## DHX30 (ATP-dependent RNA helicase DHX30), Homo sapiens (entries 1 to 280 of 841)

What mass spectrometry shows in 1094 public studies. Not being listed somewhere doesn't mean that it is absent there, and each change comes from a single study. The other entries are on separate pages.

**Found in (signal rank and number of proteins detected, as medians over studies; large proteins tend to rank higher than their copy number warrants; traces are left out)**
  D283 Med cells  no. 120 of 9600 (1 study)
  MDA-MB-231-LM2 cells  no. 99 of 5600 (1 study)
  fibroblasts (Homo sapiens with Human betaherpesvirus 5)  no. 170 of 6900 (1 study)
  Huh7 cells (Homo sapiens with MERS coronavirus)  no. 170 of 6900 (1 study)
  cervical squamous cell carcinoma cells  no. 250 of 6300 (1 study)
  293T cells (Homo sapiens with Severe acute respiratory syndrome coronavirus 2)  no. 300 of 7600 (1 study)
  Huh7 cells (Homo sapiens with SARS coronavirus)  no. 320 of 6500 (1 study)
  SNU-C5 cells (Homo sapiens with Escherichia coli)  no. 390 of 9100 (1 study)
  giant cell tumor of bone cells  no. 350 of 7000 (1 study)
  HEK293 Flp-In cells  no. 400 of 8400 (1 study)
  CHME3 cells  no. 270 of 3800 (1 study)
  293T cells  no. 340 of 5400 (2 studies, 300 to 380)
  iPSC-derived neural cells  no. 420 of 8300 (1 study)
  OCI-Ly1 cells  no. 420 of 7900 (1 study)
  SNU-C5 cells  no. 420 of 8000 (1 study)
  Flp-In T-REx 293 cells  no. 440 of 8300 (1 study)
  iPSC-derived midbrain progenitor cells  no. 390 of 6700 (1 study)
  A375R cells  no. 370 of 5600 (1 study)
  NCI-H929 cells  no. 500 of 8500 (1 study)
  KCNR cells  no. 500 of 8700 (1 study)
  urothelial tumoroids  no. 340 of 3800 (1 study)
  embryoid bodies  no. 470 of 7200 (1 study)
  1BR3-hTERT cells  no. 470 of 7400 (1 study)
  HCCLM3 cells  no. 430 of 5800 (1 study)
  1321N1 cells  no. 580 of 11000 (1 study)
  tumor pericytes  no. 420 of 5600 (1 study)
  patient-derived tumoroids  no. 460 of 6600 (1 study)
  urothelial tumor cells  no. 350 of 3700 (1 study)
  MAST109 cells  no. 550 of 8700 (1 study)
  CuFi-5 cells  no. 360 of 3700 (1 study)
  ovarian clear cell carcinoma cells  no. 470 of 6100 (1 study)
  NALM-6 cells  no. 580 of 8100 (1 study)
  renal proximal tubular epithelial cells (Homo sapiens with BK polyomavirus)  no. 560 of 7500 (1 study)
  Mast97 cells  no. 600 of 8700 (1 study)
  OMM2.3 cells  no. 370 of 3300 (1 study)
  urothelial cells (Homo sapiens with BK polyomavirus)  no. 570 of 7500 (1 study)
  urothelial cells  no. 570 of 7500 (1 study)
  right atrial appendage  no. 420 of 3900 (1 study)
  MEL202 R625G-DEG cells  no. 600 of 7900 (1 study)
  JJN-3 cells  no. 620 of 8400 (1 study)
  VL-17A cells  no. 530 of 6100 (1 study)
  renal proximal tubular epithelial cells  no. 590 of 7500 (1 study)
  MDA-MB-435 cells  no. 310 of 2000 (1 study)
  RC-K8 cells  no. 610 of 7800 (1 study)
  SNU-423 cells  no. 590 of 6600 (1 study)
  cultured cancer cells  no. 660 of 8300 (1 study)
  BT-20 cells  no. 650 of 8100 (1 study)
  cancer cell lines  no. 620 of 6900 (2 studies, 520 to 720)
  LM2 cells  no. 640 of 7400 (1 study)
  NCI-H1568 cells  no. 630 of 7200 (1 study)
  Ewing sarcoma xenograft tumors (Homo sapiens with Mus musculus)  no. 560 of 5600 (1 study)
  iPSC-derived neuronal cells  no. 680 of 7600 (1 study)
  osteosarcoma cells  no. 660 of 7100 (1 study)
  GSC456 glioblastoma stem cells  no. 670 of 7000 (1 study)
  T-ALL cells  no. 710 of 7500 (1 study)
  Hep3B2.1-7 cells  no. 670 of 6600 (1 study)
  T-REx-293 cells  no. 710 of 7100 (2 studies, 580 to 830)
  OV231 cells  no. 720 of 7200 (1 study)
  testis  no. 650 of 5700 (1 study)
  femoral artery  no. 520 of 3600 (1 study)
  CHP-212 cells  no. 380 of 1900 (1 study)
  SF188 cells  no. 460 of 2800 (1 study)
  SET-2 cells  no. 680 of 5900 (1 study)
  UM-UC-3 cells  no. 570 of 4100 (2 studies, 540 to 600)
  A549-hACE2 cells  no. 730 of 6700 (1 study)
  pancreatic stellate cells  no. 580 of 4200 (1 study)
  NB1 cells  no. 810 of 8300 (2 studies, 170 to 1500)
  TEX cells  no. 740 of 6800 (1 study)
  A549-hACE2 cells (Homo sapiens with Severe acute respiratory syndrome coronavirus 2)  no. 740 of 6700 (1 study)
  K029A cells  no. 740 of 6600 (1 study)
  MM6 cells  no. 700 of 5900 (1 study)
  NCI-H660 cells  no. 900 of 9500 (1 study)
  SIG-M5 cells  no. 710 of 5800 (1 study)
  RS4;11 cells  no. 710 of 5800 (1 study)
  HFFF-TERT fibroblasts (Homo sapiens with Human betaherpesvirus 5)  no. 780 of 7000 (2 studies, 700 to 850)
  LS1034 cells  no. 830 of 7900 (1 study)
  N/TERT-1 keratinocytes  no. 790 of 6900 (1 study)
  OE33 cells  no. 700 of 5500 (1 study)
  KYSE-270 cells  no. 880 of 8300 (1 study)
  TT cells  no. 880 of 8100 (1 study)
  22Rv1 cells  no. 700 of 5100 (9 studies, middle half 540 to 920)
  HD-MB03 cells  no. 650 of 4300 (2 studies, 520 to 770)
  RKO cells  no. 720 of 5200 (9 studies, middle half 620 to 1100)
  SK-N-SH cells (Homo sapiens with Severe acute respiratory syndrome coronavirus 2)  no. 690 of 4600 (1 study)
  A375 cells  no. 780 of 5900 (14 studies, middle half 520 to 1300)
  NCI-H838 cells  no. 580 of 3100 (1 study)
  Mono-Mac-6 cells  no. 800 of 6000 (1 study)
  LS180 cells  no. 1100 of 11000 (1 study)
  stem cell-derived cerebral organoids  no. 780 of 5600 (1 study)
  osteoblasts  no. 890 of 7100 (1 study)
  SCC13 cells  no. 700 of 4400 (1 study)
  HCT116 cells  no. 760 of 5100 (34 studies, middle half 510 to 1100)
  HEL92.1.7 cells  no. 820 of 5800 (1 study)
  OCI-AML5 cells  no. 820 of 5900 (1 study)
  SU.86.86 cells  no. 960 of 7900 (1 study)
  PC-3 cells  no. 820 of 5800 (10 studies, middle half 710 to 1300)
  low-grade serous ovarian cancer cells  no. 630 of 3400 (1 study)
  induced neurons  no. 830 of 5900 (5 studies, 550 to 2000)
  HAP1 cells  no. 910 of 7000 (12 studies, middle half 560 to 1300)
  ML-2 cells  no. 830 of 5800 (1 study)
  fibroblasts (Homo sapiens with human cytomegalovirus)  no. 890 of 6600 (1 study)
  HL-60 cells  no. 810 of 5500 (4 studies, 360 to 1900)
  medulloblastoma tumor  no. 990 of 8300 (1 study)
  T24 cells  no. 830 of 5700 (3 studies, 500 to 2300)
  NIH:OVCAR-3 cells  no. 770 of 4900 (1 study)
  KBM-7 cells  no. 960 of 7500 (1 study)
  THP-1 macrophages (Homo sapiens with Vaccinia virus)  no. 940 of 7200 (1 study)
  cortical organoids  no. 770 of 4900 (4 studies, 540 to 1600)
  A549 cells (Homo sapiens with Human adenovirus C serotype 5)  no. 840 of 5600 (1 study)
  PL-21 cells  no. 850 of 5700 (1 study)
  A549-ACE2 cells  no. 850 of 5700 (3 studies, 680 to 2800)
  KG-1 cells  no. 880 of 6000 (1 study)
  OCI-AML2 cells  no. 880 of 6100 (1 study)
  KMS-34 cells  no. 780 of 4700 (1 study)
  TIG-3 cells  no. 930 of 6700 (1 study)
  EOL-1 cells  no. 880 of 5900 (1 study)
  T2 cells  no. 790 of 4700 (1 study)
  LM3 cells  no. 840 of 5300 (1 study)
  foreskin fibroblasts  no. 980 of 7200 (1 study)
  LNCaP AI cells  no. 950 of 6700 (1 study)
  A549 cells (Homo sapiens with Influenza B virus)  no. 840 of 5300 (1 study)
  SK-MEL-28 cells  no. 960 of 7000 (2 studies, 820 to 1100)
  HEK293T cells  no. 820 of 4900 (49 studies, middle half 470 to 1200)
  A673 cells  no. 900 of 5900 (2 studies, 710 to 1100)
  medulloblastoma  no. 1000 of 7700 (2 studies, 970 to 1100)
  intracellular in epithelial cells (Pseudomonas aeruginosa with Homo sapiens)  no. 770 of 4200 (1 study)
  OVCAR-3 cells  no. 1100 of 8700 (2 studies, 740 to 1500)
  imBMEP-A cells  no. 700 of 3500 (1 study)
  LPS141 cells  no. 970 of 6600 (1 study)
  SaOS-2 cells  no. 880 of 5400 (2 studies, 830 to 940)
  Expi293F cells  no. 700 of 3400 (1 study)
  A549-ACE2 cells (Homo sapiens with Severe acute respiratory syndrome coronavirus 2)  no. 910 of 5700 (3 studies, 690 to 2700)
  bladder cancer cell lines  no. 850 of 4900 (1 study)
  WM239A cells  no. 1000 of 7200 (1 study)
  prefrontal cortex  no. 1100 of 8500 (1 study)
  mesangial cells  no. 1000 of 6800 (1 study)
  H4 cells  no. 880 of 5100 (1 study)
  ME-1 cells  no. 930 of 5800 (1 study)
  KG-1a cells  no. 950 of 6000 (1 study)
  SD-1 cells  no. 930 of 5700 (1 study)
  OV81.2 cells  no. 1000 of 7200 (1 study)
  brain organoids (Homo sapiens with Oropouche virus)  no. 890 of 5200 (1 study)
  OECM-1 cells  no. 1000 of 6700 (1 study)
  embryonic stem cells  no. 1000 of 7100 (6 studies, 440 to 1900)
  Ramos cells  no. 840 of 4500 (5 studies, 670 to 1300)
  VM-Cub-1 cells  no. 610 of 2400 (1 study)
  iPSC-derived cortical neurons  no. 920 of 5500 (2 studies, 490 to 1400)
  K562 cells  no. 980 of 6100 (21 studies, middle half 850 to 1400)
  glioma stem cells  no. 1100 of 7000 (3 studies, 600 to 1900)
  U2OS cells  no. 880 of 5000 (19 studies, middle half 530 to 1300)
  U1 cells (Homo sapiens with Human immunodeficiency virus 1)  no. 1000 of 6400 (1 study)
  Huh7 cells (Homo sapiens with Severe acute respiratory syndrome coronavirus 2)  no. 970 of 5900 (2 studies, 220 to 1700)
  SKM-1 cells  no. 980 of 6000 (1 study)
  HFFF2 cells (Homo sapiens with Human betaherpesvirus 5)  no. 1100 of 6800 (1 study)
  KM12L4a cells  no. 960 of 5600 (1 study)
  COR-L24 cells  no. 1200 of 8500 (1 study)
  HT-29 cells  no. 1100 of 7100 (6 studies, 160 to 3000)
  diffuse intrinsic pontine glioma cells  no. 660 of 2600 (1 study)
  SW1463 cells  no. 1200 of 8600 (1 study)
  MOLT-4 cells  no. 980 of 5600 (2 studies, 570 to 1400)
  proximal tubular epithelial cells  no. 1000 of 6400 (1 study)
  Huh1 cells  no. 1000 of 5900 (2 studies, 460 to 1500)
  glioblastoma stem cells  no. 710 of 2900 (2 studies, 530 to 890)
  Merkel cell carcinoma xenograft tumor (Homo sapiens with Mus musculus)  no. 1400 of 11000 (1 study)
  A549 cells (Homo sapiens with Simian adenovirus Y25 with Severe acute respiratory syndrome coronavirus 2)  no. 1100 of 6400 (1 study)
  A2780 cells  no. 1100 of 7300 (3 studies, 770 to 1700)
  BLM cells  no. 1200 of 7700 (1 study)
  HCT-15 cells  no. 970 of 5400 (1 study)
  LS174T cells  no. 910 of 4700 (2 studies, 760 to 1100)
  Hs 578T cells  no. 1000 of 5600 (2 studies, 810 to 1200)
  PLB-985 cells  no. 1000 of 5900 (1 study)
  exocrine pancreas parenchyma  no. 1000 of 5900 (1 study)
  valve interstitial cells  no. 1200 of 7600 (1 study)
  SH-SY5Y cells  no. 1100 of 7100 (15 studies, middle half 610 to 1500)
  NBL-S cells  no. 840 of 3900 (1 study)
  C-28/I2 cells  no. 840 of 3800 (1 study)
  RD cells  no. 1200 of 7700 (2 studies, 680 to 1700)
  kidney tubular epithelial cells  no. 1300 of 9200 (1 study)
  HUVEC-CS cells  no. 1000 of 5900 (1 study)
  iPSC-derived cardioids  no. 920 of 4600 (1 study)
  SK-MEL-147 cells  no. 1200 of 8000 (1 study)
  PSN1 cells  no. 1300 of 8900 (1 study)
  CD4+ T cells  no. 1200 of 7700 (3 studies, 800 to 2200)
  SK-MEL-2 cells  no. 1100 of 6600 (1 study)
  HEK293 cells  no. 1100 of 5900 (48 studies, middle half 700 to 1400)
  MFM223 and MDA-MB-231 cells  no. 1200 of 6900 (1 study)
  GP2d cells  no. 1100 of 6200 (1 study)
  Patu-T cells  no. 730 of 2800 (1 study)
  naive pluripotent stem cells  no. 920 of 4300 (1 study)
  lymphoma cell lines  no. 1300 of 9100 (1 study)
  induced pluripotent stem cells  no. 1200 of 7200 (17 studies, middle half 920 to 1700)
  HaCaT cells (Homo sapiens with Human alphaherpesvirus 1)  no. 1100 of 5800 (1 study)
  RH36 cells  no. 920 of 4300 (1 study)
  Burkitt lymphoma tumor  no. 980 of 4900 (1 study)
  metastatic pancreatic ductal adenocarcinoma tumor  no. 1200 of 7000 (1 study)
  tumor  no. 1100 of 6200 (1 study)
  pleura  no. 1100 of 5500 (1 study)
  gastric cancer cell lines  no. 1200 of 7500 (1 study)
  GAMG cells  no. 1200 of 7000 (2 studies, 900 to 1500)
  B-ALL cells  no. 620 of 1800 (1 study)
  breast  no. 1200 of 6600 (2 studies, 1000 to 1300)
  white matter  no. 1200 of 6900 (1 study)
  prostate tumor orthograft (Homo sapiens with Mus musculus)  no. 800 of 3000 (1 study)
  HLE-B3 cells  no. 1000 of 4600 (1 study)
  SeAx cells  no. 870 of 3500 (1 study)
  MDA-MB-231 cells  no. 1000 of 4700 (35 studies, middle half 690 to 1400)
  MDA-MB-468 cells  no. 1200 of 6200 (4 studies, 540 to 1300)
  bone marrow mesenchymal stromal cells  no. 1100 of 5800 (1 study)
  PNT1A cells  no. 1100 of 5300 (1 study)
  astrocytes (Homo sapiens with Human immunodeficiency virus 1 with Severe acute respiratory syndrome coronavirus 2)  no. 1100 of 5600 (1 study)
  astrocytes (Homo sapiens with Severe acute respiratory syndrome coronavirus 2)  no. 1100 of 5600 (1 study)
  SEM cells  no. 1300 of 8100 (1 study)
  HFF-1 cells (Homo sapiens with Human betaherpesvirus 5)  no. 1100 of 5100 (1 study)
  HPNE cells  no. 1100 of 4900 (1 study)
  U937 cells  no. 1200 of 5800 (5 studies, 510 to 2200)
  SCaBER cells  no. 1100 of 5400 (1 study)
  pericytes  no. 1200 of 6500 (1 study)
  A549 cells (Homo sapiens with Influenza A virus)  no. 1300 of 7100 (4 studies, 830 to 1600)
  Flp-In 293 cells  no. 1300 of 7700 (1 study)
  SUM159PT cells  no. 1100 of 5600 (5 studies, 350 to 2500)
  RMG-1 cells  no. 770 of 2500 (1 study)
  A1847 cells  no. 1000 of 4400 (1 study)
  liver sinusoidal endothelial cells  no. 1300 of 6800 (1 study)
  hTERT RPE-1 cells  no. 1300 of 7100 (3 studies, 310 to 1700)
  HSMM-C3 cells  no. 980 of 4100 (1 study)
  SW620 cells  no. 1200 of 6500 (5 studies, 440 to 1900)
  IGROV1 cells  no. 1100 of 5200 (1 study)
  cancer-associated fibroblasts  no. 1300 of 6700 (2 studies, 730 to 1800)
  pancreatic neuroendocrine neoplasm  no. 1300 of 7000 (1 study)
  ES-2 cells  no. 1100 of 4800 (1 study)
  granulosa cells  no. 1100 of 4600 (3 studies, 610 to 1100)
  SK-N-BE(2) cells (Homo sapiens with Human alphaherpesvirus 3)  no. 1200 of 5600 (1 study)
  BJ-5ta cells  no. 1300 of 6400 (1 study)
  HEK293T cells (Homo sapiens with Severe acute respiratory syndrome coronavirus 2)  no. 1100 of 5200 (1 study)
  DKFZ-BT40 cells  no. 1200 of 5600 (1 study)
  iPSC-derived neurons  no. 1300 of 6800 (6 studies, 460 to 1800)
  OCI-AML3 cells  no. 1100 of 5100 (2 studies, 880 to 1400)
  SiHa cells (Homo sapiens with Human papillomavirus type 16)  no. 990 of 3900 (1 study)
  NT2-D1 cells  no. 1100 of 4800 (1 study)
  cortical plate  no. 810 of 2600 (1 study)
  DKFZ-BT66 cells  no. 1200 of 5700 (1 study)
  SW480 cells  no. 1300 of 6700 (8 studies, middle half 770 to 1700)
  MD55A3 cells  no. 1400 of 7700 (1 study)
  NCI-H23 cells  no. 1200 of 5400 (2 studies, 980 to 1400)
  iPSC-derived cardiac cells  no. 1300 of 6800 (1 study)
  PEO1 cells  no. 1300 of 6300 (1 study)
  enteroids  no. 1300 of 6300 (1 study)
  oocytes  no. 710 of 1900 (1 study)
  pancreatic duct-like organoids  no. 1200 of 5200 (2 studies, 1100 to 1300)
  WaGa cells (Homo sapiens with Merkel cell polyomavirus)  no. 1100 of 4200 (1 study)
  pluripotent stem cells  no. 1200 of 5600 (1 study)
  RD cells (Homo sapiens with Enterovirus A71)  no. 840 of 2600 (1 study)
  patient-derived glioblastoma cells  no. 1000 of 4100 (1 study)
  iPSC-derived dopaminergic neurons  no. 1500 of 8800 (1 study)
  SW480 and SW620 cells  no. 990 of 3700 (1 study)
  NCI-H1975 cells  no. 1200 of 5500 (2 studies, 920 to 1500)
  HaCaT cells  no. 1500 of 8400 (3 studies, 1100 to 2700)
  NCI-H292 cells  no. 1300 of 6000 (1 study)
  bone marrow mesenchymal stem cells  no. 1200 of 5500 (2 studies, 530 to 2000)
  pancreatic cancer cells  no. 1300 of 6300 (3 studies, 540 to 1700)
  retinal pigment epithelium  no. 1400 of 7100 (1 study)
  hESC-derived organoids  no. 1400 of 7200 (1 study)
  OVCAR-8 cells  no. 1300 of 6300 (2 studies, 490 to 2200)
  CHLA-266 cells  no. 880 of 2700 (1 study)
  fibroblasts  no. 1400 of 7000 (4 studies, 580 to 3100)
  synovial fibroblasts  no. 1300 of 6000 (1 study)
  craniopharyngioma  no. 1000 of 3600 (1 study)
  Panc 10.05 cells  no. 1300 of 5500 (1 study)
  iPSC-derived midbrain dopaminergic neurons  no. 1400 of 6800 (2 studies, 940 to 1900)
  MIA PaCa-2 cells  no. 1400 of 6100 (9 studies, middle half 620 to 2000)
  breast cell lines  no. 840 of 2300 (1 study)
  143B cells  no. 1200 of 4500 (1 study)
  kidney tubulointerstitium  no. 1500 of 6800 (1 study)
  LN-229 cells  no. 940 of 2900 (1 study)
  hematopoietic stem cells  no. 1000 of 3500 (1 study)
  92-1 cells  no. 960 of 2900 (1 study)
  KM12 cells  no. 1300 of 5500 (2 studies, 990 to 1600)
  HepAD38 cells  no. 1200 of 4400 (1 study)
  MO3.13 cells  no. 740 of 1700 (3 studies, 660 to 930)
  cultured breast cell line  no. 1500 of 6900 (1 study)